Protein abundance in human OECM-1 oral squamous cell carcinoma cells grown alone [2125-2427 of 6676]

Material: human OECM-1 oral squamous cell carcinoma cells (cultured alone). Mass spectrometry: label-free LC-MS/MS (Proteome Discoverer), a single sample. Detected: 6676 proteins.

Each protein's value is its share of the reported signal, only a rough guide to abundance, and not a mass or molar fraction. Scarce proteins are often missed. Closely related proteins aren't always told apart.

2125. PWP1 (Periodic tryptophan protein 1 homolog): 43 ppm
2126. GFUS (GDP-L-fucose synthase): 43 ppm
2127. SYNGR2 (Synaptogyrin-2): 43 ppm
2128. MAPKAPK2 (MAP kinase-activated protein kinase 2): 43 ppm
2129. DCTN3 (Dynactin subunit 3): 43 ppm
2130. EMC7 (Endoplasmic reticulum membrane protein complex subunit 7): 43 ppm
2131. ZYX (Zyxin): 43 ppm
2132. RAB5A (Ras-related protein Rab-5A): 43 ppm
2133. TUBGCP2 (Gamma-tubulin complex component 2): 43 ppm
2134. TNFAIP2 (Tumor necrosis factor alpha-induced protein 2): 43 ppm
2135. ARFGEF2 (Brefeldin A-inhibited guanine nucleotide-exchange protein 2): 42 ppm
2136. RNASEH2A (Ribonuclease H2 subunit A): 42 ppm
2137. MRPL45 (Large ribosomal subunit protein mL45): 42 ppm
2138. RNMT (mRNA cap guanine-N(7) methyltransferase): 42 ppm
2139. OXA1L (Mitochondrial inner membrane protein OXA1L): 42 ppm
2140. PCNP (PEST proteolytic signal-containing nuclear protein): 42 ppm
2141. DHX8 (ATP-dependent RNA helicase DHX8): 42 ppm
2142. CA9 (Carbonic anhydrase 9): 42 ppm
2143. BTAF1 (TATA-binding protein-associated factor 172): 42 ppm
2144. PPP4R1 (Serine/threonine-protein phosphatase 4 regulatory subunit 1): 42 ppm
2145. PDCD4 (Programmed cell death protein 4): 42 ppm
2146. UFSP2 (Ufm1-specific protease 2): 42 ppm
2147. PRMT3 (Protein arginine N-methyltransferase 3): 42 ppm
2148. CISD2 (CDGSH iron-sulfur domain-containing protein 2): 42 ppm
2149. WRNIP1 (ATPase WRNIP1): 42 ppm
2150. CD46 (Membrane cofactor protein): 42 ppm
2151. EXOC4 (Exocyst complex component 4): 42 ppm
2152. MPST (3-mercaptopyruvate sulfurtransferase): 42 ppm
2153. NUF2 (Kinetochore protein Nuf2): 42 ppm
2154. CUL1 (Cullin-1): 42 ppm
2155. MRPS35 (Small ribosomal subunit protein mS35): 42 ppm
2156. DPH5 (Diphthine methyl ester synthase): 42 ppm
2157. ARHGEF28 (Rho guanine nucleotide exchange factor 28): 42 ppm
2158. ATP6V0D1 (V-type proton ATPase subunit d 1): 42 ppm
2159. S100A16 (Protein S100-A16): 42 ppm
2160. ECHDC1 (Ethylmalonyl-CoA decarboxylase): 42 ppm
2161. LARP4B (La-related protein 4B): 42 ppm
2162. MFF (Mitochondrial fission factor): 42 ppm
2163. NOB1 (RNA-binding protein NOB1): 41 ppm
2164. PPP4C (Serine/threonine-protein phosphatase 4 catalytic subunit): 41 ppm
2165. PTGR2 (Prostaglandin reductase 2): 41 ppm
2166. SEPTIN8 (Septin-8): 41 ppm
2167. NDUFA8 (NADH dehydrogenase [ubiquinone] 1 alpha subcomplex subunit 8): 41 ppm
2168. FANCI (Fanconi anemia group I protein): 41 ppm
2169. COPS7A (COP9 signalosome complex subunit 7a): 41 ppm
2170. IDI1 (Isopentenyl-diphosphate Delta-isomerase 1): 41 ppm
2171. NAA20 (N-alpha-acetyltransferase 20): 41 ppm
2172. MRPS2 (Small ribosomal subunit protein uS2m): 41 ppm
2173. BAZ2A (Bromodomain adjacent to zinc finger domain protein 2A): 41 ppm
2174. NUDCD2 (NudC domain-containing protein 2): 41 ppm
2175. PCK2 (Phosphoenolpyruvate carboxykinase [GTP], mitochondrial): 41 ppm
2176. WDR74 (WD repeat-containing protein 74): 41 ppm
2177. KIF2A (Kinesin-like protein KIF2A): 41 ppm
2178. MARK3 (MAP/microtubule affinity-regulating kinase 3): 41 ppm
2179. PDCD5 (Programmed cell death protein 5): 41 ppm
2180. MRI1 (Methylthioribose-1-phosphate isomerase): 41 ppm
2181. DNAAF10 (Dynein axonemal assembly factor 10): 41 ppm
2182. SLC30A1 (Proton-coupled zinc antiporter SLC30A1): 41 ppm
2183. ATG3 (Ubiquitin-like-conjugating enzyme ATG3): 41 ppm
2184. UBE3A (Ubiquitin-protein ligase E3A): 41 ppm
2185. CBX5 (Chromobox protein homolog 5): 41 ppm
2186. RIPOR1 (Rho family-interacting cell polarization regulator 1): 41 ppm
2187. NIPBL (Nipped-B-like protein): 40 ppm
2188. NDUFAF2 (NADH dehydrogenase [ubiquinone] 1 alpha subcomplex assembly factor 2): 40 ppm
2189. OSBPL2 (Oxysterol-binding protein-related protein 2): 40 ppm
2190. PPP1R8 (Nuclear inhibitor of protein phosphatase 1): 40 ppm
2191. UBFD1 (Ubiquitin domain-containing protein UBFD1): 40 ppm
2192. ASH2L (Set1/Ash2 histone methyltransferase complex subunit ASH2): 40 ppm
2193. ROCK1 (Rho-associated protein kinase 1): 40 ppm
2194. DNAJC2 (DnaJ homolog subfamily C member 2): 40 ppm
2195. RASAL2 (Ras GTPase-activating protein nGAP): 40 ppm
2196. RAD21 (Double-strand-break repair protein rad21 homolog): 40 ppm
2197. VRK1 (Serine/threonine-protein kinase VRK1): 40 ppm
2198. UBXN1 (UBX domain-containing protein 1): 40 ppm
2199. SSBP1 (Single-stranded DNA-binding protein, mitochondrial): 40 ppm
2200. STAT5B (Signal transducer and activator of transcription 5B): 40 ppm
2201. RHEB (GTP-binding protein Rheb): 40 ppm
2202. PCYT1A (Choline-phosphate cytidylyltransferase A): 40 ppm
2203. MRPL9 (Large ribosomal subunit protein bL9m): 40 ppm
2204. RICTOR (Rapamycin-insensitive companion of mTOR): 40 ppm
2205. GOLGA4 (Golgin subfamily A member 4): 40 ppm
2206. SH3KBP1 (SH3 domain-containing kinase-binding protein 1): 40 ppm
2207. ANKLE2 (Ankyrin repeat and LEM domain-containing protein 2): 40 ppm
2208. CMAS (N-acylneuraminate cytidylyltransferase): 40 ppm
2209. PTGES (Prostaglandin E synthase): 40 ppm
2210. LAS1L (Ribosomal biogenesis protein LAS1L): 40 ppm
2211. TMEM33 (Transmembrane protein 33): 40 ppm
2212. PIGK (GPI-anchor transamidase): 40 ppm
2213. NT5DC2 (5'-nucleotidase domain-containing protein 2): 40 ppm
2214. CTNNA2 (Catenin alpha-2): 40 ppm
2215. CEBPZ (CCAAT/enhancer-binding protein zeta): 40 ppm
2216. PI4K2A (Phosphatidylinositol 4-kinase type 2-alpha): 40 ppm
2217. PACS1 (Phosphofurin acidic cluster sorting protein 1): 40 ppm
2218. FLAD1 (FAD synthase): 40 ppm
2219. TOMM20 (Mitochondrial import receptor subunit TOM20 homolog): 40 ppm
2220. MISP (Mitotic interactor and substrate of PLK1): 40 ppm
2221. NLE1 (Notchless protein homolog 1): 40 ppm
2222. RHOD (Rho-related GTP-binding protein RhoD): 40 ppm
2223. MON2 (Protein MON2 homolog): 40 ppm
2224. POLR2E (DNA-directed RNA polymerases I, II, and III subunit RPABC1): 40 ppm
2225. NUDCD1 (NudC domain-containing protein 1): 40 ppm
2226. TBC1D13 (TBC1 domain family member 13): 40 ppm
2227. CDK5RAP3 (CDK5 regulatory subunit-associated protein 3): 40 ppm
2228. SEC61A1 (Protein transport protein Sec61 subunit alpha isoform 1): 40 ppm
2229. MRPL47 (Large ribosomal subunit protein uL29m): 40 ppm
2230. SUN2 (SUN domain-containing protein 2): 40 ppm
2231. PLPBP (Pyridoxal phosphate homeostasis protein): 39 ppm
2232. GEMIN4 (Gem-associated protein 4): 39 ppm
2233. PPP2CA (Serine/threonine-protein phosphatase 2A catalytic subunit alpha isoform): 39 ppm
2234. ARL1 (ADP-ribosylation factor-like protein 1): 39 ppm
2235. FRYL (Protein furry homolog-like): 39 ppm
2236. UBE2S (Ubiquitin-conjugating enzyme E2 S): 39 ppm
2237. TRIP11 (Thyroid receptor-interacting protein 11): 39 ppm
2238. RHOC (Rho-related GTP-binding protein RhoC): 39 ppm
2239. APPL1 (DCC-interacting protein 13-alpha): 39 ppm
2240. PRIM2 (DNA primase large subunit): 39 ppm
2241. KRR1 (KRR1 small subunit processome component homolog): 39 ppm
2242. UACA (Uveal autoantigen with coiled-coil domains and ankyrin repeats): 39 ppm
2243. AARSD1 (Alanyl-tRNA editing protein Aarsd1): 39 ppm
2244. MORF4L2 (Mortality factor 4-like protein 2): 39 ppm
2245. RPS6KA4 (Ribosomal protein S6 kinase alpha-4): 39 ppm
2246. MCCC1 (Methylcrotonoyl-CoA carboxylase subunit alpha, mitochondrial): 39 ppm
2247. CHTOP (Chromatin target of PRMT1 protein): 39 ppm
2248. HAUS6 (HAUS augmin-like complex subunit 6): 39 ppm
2249. CSTF2 (Cleavage stimulation factor subunit 2): 39 ppm
2250. HNRNPLL (Heterogeneous nuclear ribonucleoprotein L-like): 39 ppm
2251. PHKB (Phosphorylase b kinase regulatory subunit beta): 39 ppm
2252. CHMP5 (Charged multivesicular body protein 5): 39 ppm
2253. LARP7 (La-related protein 7): 39 ppm
2254. LACTB (Serine beta-lactamase-like protein LACTB, mitochondrial): 39 ppm
2255. RBM10 (RNA-binding protein 10): 39 ppm
2256. GPX4 (Phospholipid hydroperoxide glutathione peroxidase GPX4): 39 ppm
2257. NIPSNAP3A (Protein NipSnap homolog 3A): 39 ppm
2258. GPRC5A (Retinoic acid-induced protein 3): 39 ppm
2259. GTF3C1 (General transcription factor 3C polypeptide 1): 39 ppm
2260. MOB4 (MOB-like protein phocein): 39 ppm
2261. ALDH6A1 (Methylmalonate-semialdehyde/malonate-semialdehyde dehydrogenase [acylating], mitochondrial): 39 ppm
2262. SRGAP2 (SLIT-ROBO Rho GTPase-activating protein 2): 39 ppm
2263. NUP37 (Nucleoporin Nup37): 39 ppm
2264. TXNDC9 (Thioredoxin domain-containing protein 9): 39 ppm
2265. NTPCR (Cancer-related nucleoside-triphosphatase): 38 ppm
2266. PRRC1 (Protein PRRC1): 38 ppm
2267. UBE3C (Ubiquitin-protein ligase E3C): 38 ppm
2268. MAPRE3 (Microtubule-associated protein RP/EB family member 3): 38 ppm
2269. CEP170B (Centrosomal protein of 170 kDa protein B): 38 ppm
2270. PYCR1 (Pyrroline-5-carboxylate reductase 1, mitochondrial): 38 ppm
2271. UBE2E2 (Ubiquitin-conjugating enzyme E2 E2): 38 ppm
2272. PTPRK (Receptor-type tyrosine-protein phosphatase kappa): 38 ppm
2273. SCRN2 (Secernin-2): 38 ppm
2274. RPA3 (Replication protein A 14 kDa subunit): 38 ppm
2275. PTP4A2 (Protein tyrosine phosphatase type IVA 2): 38 ppm
2276. WDR44 (WD repeat-containing protein 44): 38 ppm
2277. GTF3C5 (General transcription factor 3C polypeptide 5): 38 ppm
2278. ZNF598 (E3 ubiquitin-protein ligase ZNF598): 38 ppm
2279. TRIM33 (E3 ubiquitin-protein ligase TRIM33): 38 ppm
2280. FN3KRP (Ketosamine-3-kinase): 38 ppm
2281. FDXR (NADPH:adrenodoxin oxidoreductase, mitochondrial): 38 ppm
2282. RNPS1 (RNA-binding protein with serine-rich domain 1): 38 ppm
2283. CENPF (Centromere protein F): 38 ppm
2284. RAB31 (Ras-related protein Rab-31): 38 ppm
2285. MAP3K20 (Mitogen-activated protein kinase kinase kinase 20): 38 ppm
2286. BCAS2 (Pre-mRNA-splicing factor SPF27): 38 ppm
2287. S100A13 (Protein S100-A13): 38 ppm
2288. AUP1 (Lipid droplet-regulating VLDL assembly factor AUP1): 38 ppm
2289. BUD31 (Protein BUD31 homolog): 38 ppm
2290. TMED3 (Transmembrane emp24 domain-containing protein 3): 38 ppm
2291. EXOSC8 (Exosome complex component RRP43): 38 ppm
2292. FAU (Ubiquitin-like FUBI-ribosomal protein eS30 fusion protein): 38 ppm
2293. NCOA5 (Nuclear receptor coactivator 5): 38 ppm
2294. GBP2 (Guanylate-binding protein 2): 38 ppm
2295. LSM14B (Protein LSM14 homolog B): 38 ppm
2296. ERI3 (ERI1 exoribonuclease 3): 38 ppm
2297. PARP9 (Protein mono-ADP-ribosyltransferase PARP9): 37 ppm
2298. RPL39 (Large ribosomal subunit protein eL39): 37 ppm
2299. DIP2B (Disco-interacting protein 2 homolog B): 37 ppm
2300. PLCG1 (1-phosphatidylinositol 4,5-bisphosphate phosphodiesterase gamma-1): 37 ppm
2301. NCBP2 (Nuclear cap-binding protein subunit 2): 37 ppm
2302. UBL4A (Ubiquitin-like protein 4A): 37 ppm
2303. PRPF38A (Pre-mRNA-splicing factor 38A): 37 ppm
2304. NELFCD (Negative elongation factor C/D): 37 ppm
2305. SIGMAR1 (Sigma non-opioid intracellular receptor 1): 37 ppm
2306. RAD23A (UV excision repair protein RAD23 homolog A): 37 ppm
2307. PRKCI (Protein kinase C iota type): 37 ppm
2308. YES1 (Tyrosine-protein kinase Yes): 37 ppm
2309. ESRP2 (Epithelial splicing regulatory protein 2): 37 ppm
2310. CHID1 (Chitinase domain-containing protein 1): 37 ppm
2311. LANCL2 (LanC-like protein 2): 37 ppm
2312. FKBP8 (Peptidyl-prolyl cis-trans isomerase FKBP8): 37 ppm
2313. MLKL (Mixed lineage kinase domain-like protein): 37 ppm
2314. SERPINE1 (Plasminogen activator inhibitor 1): 36 ppm
2315. C1orf50 (Uncharacterized protein C1orf50): 36 ppm
2316. UTP20 (Small subunit processome component 20 homolog): 36 ppm
2317. ATP6AP1 (V-type proton ATPase subunit S1): 36 ppm
2318. MAP2K3 (Dual specificity mitogen-activated protein kinase kinase 3): 36 ppm
2319. PLK1 (Serine/threonine-protein kinase PLK1): 36 ppm
2320. METAP2 (Methionine aminopeptidase 2): 36 ppm
2321. SPART (Spartin): 36 ppm
2322. NR2F2 (COUP transcription factor 2): 36 ppm
2323. POLD2 (DNA polymerase delta subunit 2): 36 ppm
2324. KTI12 (Protein KTI12 homolog): 36 ppm
2325. ABI1 (Abl interactor 1): 36 ppm
2326. DAG1 (Dystroglycan 1): 36 ppm
2327. MFN2 (Mitofusin-2): 36 ppm
2328. ISOC1 (Isochorismatase domain-containing protein 1): 36 ppm
2329. LAMTOR1 (Ragulator complex protein LAMTOR1): 36 ppm
2330. DNAJC16 (DnaJ homolog subfamily C member 16): 36 ppm
2331. TRA2A (Transformer-2 protein homolog alpha): 36 ppm
2332. RCOR1 (REST corepressor 1): 36 ppm
2333. RBM47 (RNA-binding protein 47): 36 ppm
2334. CDC42BPB (Serine/threonine-protein kinase MRCK beta): 36 ppm
2335. ITGA5 (Integrin alpha-5): 36 ppm
2336. GATAD2B (Transcriptional repressor p66-beta): 36 ppm
2337. EXOC1 (Exocyst complex component 1): 36 ppm
2338. EIF1 (Eukaryotic translation initiation factor 1): 36 ppm
2339. CWC22 (Pre-mRNA-splicing factor CWC22 homolog): 36 ppm
2340. PLCH1 (1-phosphatidylinositol 4,5-bisphosphate phosphodiesterase eta-1): 36 ppm
2341. ECD (Protein ecdysoneless homolog): 36 ppm
2342. CARS2 (Probable cysteine--tRNA ligase, mitochondrial): 36 ppm
2343. EXOSC1 (Exosome complex component CSL4): 36 ppm
2344. EMG1 (Ribosomal RNA small subunit methyltransferase NEP1): 35 ppm
2345. GOLGA2 (Golgin subfamily A member 2): 35 ppm
2346. PFDN6 (Prefoldin subunit 6): 35 ppm
2347. SMARCD2 (SWI/SNF-related matrix-associated actin-dependent regulator of chromatin subfamily D member 2): 35 ppm
2348. TIGAR (Fructose-2,6-bisphosphatase TIGAR): 35 ppm
2349. CD109 (CD109 antigen): 35 ppm
2350. PALS2 (Protein PALS2): 35 ppm
2351. ARMC6 (Armadillo repeat-containing protein 6): 35 ppm
2352. SGPP1 (Sphingosine-1-phosphate phosphatase 1): 35 ppm
2353. BPNT2 (Golgi-resident adenosine 3',5'-bisphosphate 3'-phosphatase): 35 ppm
2354. NOLC1 (Nucleolar and coiled-body phosphoprotein 1): 35 ppm
2355. LIPA (Lysosomal acid lipase/cholesteryl ester hydrolase): 35 ppm
2356. PDP1 ([Pyruvate dehydrogenase [acetyl-transferring]]-phosphatase 1, mitochondrial): 35 ppm
2357. CAPS (Calcyphosin): 35 ppm
2358. DAB2 (Disabled homolog 2): 35 ppm
2359. ASMTL (Probable bifunctional dTTP/UTP pyrophosphatase/methyltransferase protein): 35 ppm
2360. FXR2 (RNA-binding protein FXR2): 35 ppm
2361. RTF2 (Replication termination factor 2): 35 ppm
2362. SF3B6 (Splicing factor 3B subunit 6): 35 ppm
2363. SEC61B (Protein transport protein Sec61 subunit beta): 35 ppm
2364. ARFIP2 (Arfaptin-2): 35 ppm
2365. TP53 (Cellular tumor antigen p53): 35 ppm
2366. LSR (Lipolysis-stimulated lipoprotein receptor): 35 ppm
2367. CPA4 (Carboxypeptidase A4): 35 ppm
2368. FAH (Fumarylacetoacetase): 35 ppm
2369. METTL26 (Methyltransferase-like 26): 35 ppm
2370. STON2 (Stonin-2): 35 ppm
2371. MRPL17 (Large ribosomal subunit protein bL17m): 35 ppm
2372. CNOT9 (CCR4-NOT transcription complex subunit 9): 35 ppm
2373. NELFE (Negative elongation factor E): 35 ppm
2374. KIF15 (Kinesin-like protein KIF15): 35 ppm
2375. ALG2 (Alpha-1,3/1,6-mannosyltransferase ALG2): 34 ppm
2376. RIOX2 (Ribosomal oxygenase 2): 34 ppm
2377. STX12 (Syntaxin-12): 34 ppm
2378. GGH (Gamma-glutamyl hydrolase): 34 ppm
2379. HPCAL1 (Hippocalcin-like protein 1): 34 ppm
2380. NUDT19 (Acyl-coenzyme A diphosphatase NUDT19): 34 ppm
2381. MRPS31 (Small ribosomal subunit protein mS31): 34 ppm
2382. FAM83H (Protein FAM83H): 34 ppm
2383. CLASP1 (CLIP-associating protein 1): 34 ppm
2384. CRYZ (Quinone oxidoreductase): 34 ppm
2385. RASA1 (Ras GTPase-activating protein 1): 34 ppm
2386. VPS25 (Vacuolar protein-sorting-associated protein 25): 34 ppm
2387. ERCC6L (DNA excision repair protein ERCC-6-like): 34 ppm
2388. ATP13A1 (Endoplasmic reticulum transmembrane helix translocase): 34 ppm
2389. DNAJC11 (DnaJ homolog subfamily C member 11): 34 ppm
2390. GIGYF2 (GRB10-interacting GYF protein 2): 34 ppm
2391. CAV2 (Caveolin-2): 34 ppm
2392. ARMC1 (Armadillo repeat-containing protein 1): 34 ppm
2393. HS2ST1 (Heparan sulfate 2-O-sulfotransferase 1): 34 ppm
2394. OSGEP (tRNA N6-adenosine threonylcarbamoyltransferase): 34 ppm
2395. RACGAP1 (Rac GTPase-activating protein 1): 34 ppm
2396. PATL1 (Protein PAT1 homolog 1): 34 ppm
2397. GNE (Bifunctional UDP-N-acetylglucosamine 2-epimerase/N-acetylmannosamine kinase): 34 ppm
2398. RDH14 (Retinol dehydrogenase 14): 34 ppm
2399. NUDT2 (Bis(5'-nucleosyl)-tetraphosphatase [asymmetrical]): 34 ppm
2400. DPP9 (Dipeptidyl peptidase 9): 34 ppm
2401. YTHDF3 (YTH domain-containing family protein 3): 34 ppm
2402. ZMPSTE24 (CAAX prenyl protease 1 homolog): 34 ppm
2403. MARK2 (Serine/threonine-protein kinase MARK2): 34 ppm
2404. PDXP (Chronophin): 34 ppm
2405. CPSF4 (Cleavage and polyadenylation specificity factor subunit 4): 34 ppm
2406. POLDIP3 (Polymerase delta-interacting protein 3): 34 ppm
2407. SNTB2 (Beta-2-syntrophin): 34 ppm
2408. PEA15 (Astrocytic phosphoprotein PEA-15): 34 ppm
2409. NUDT4 (Diphosphoinositol polyphosphate phosphohydrolase 2): 34 ppm
2410. PARD6B (Partitioning defective 6 homolog beta): 33 ppm
2411. ARL2 (ADP-ribosylation factor-like protein 2): 33 ppm
2412. ELP3 (Elongator complex protein 3): 33 ppm
2413. TOR1AIP2 (Torsin-1A-interacting protein 2): 33 ppm
2414. FERMT2 (Fermitin family homolog 2): 33 ppm
2415. DHX16 (Pre-mRNA-splicing factor ATP-dependent RNA helicase DHX16): 33 ppm
2416. MGME1 (Mitochondrial genome maintenance exonuclease 1): 33 ppm
2417. EPPK1 (Epiplakin): 33 ppm
2418. PPP2R1B (Serine/threonine-protein phosphatase 2A 65 kDa regulatory subunit A beta isoform): 33 ppm
2419. HLA-H (Putative HLA class I histocompatibility antigen, alpha chain H): 33 ppm
2420. MRPL24 (Large ribosomal subunit protein uL24m): 33 ppm
2421. NFKB2 (Nuclear factor NF-kappa-B p100 subunit): 33 ppm
2422. SEC24B (Protein transport protein Sec24B): 33 ppm
2423. UBE2Q1 (Ubiquitin-conjugating enzyme E2 Q1): 33 ppm
2424. PACSIN3 (Protein kinase C and casein kinase substrate in neurons protein 3): 33 ppm
2425. LSG1 (Large subunit GTPase 1 homolog): 33 ppm
2426. STRN4 (Striatin-4): 33 ppm
2427. VPS4B (Vacuolar protein sorting-associated protein 4B): 33 ppm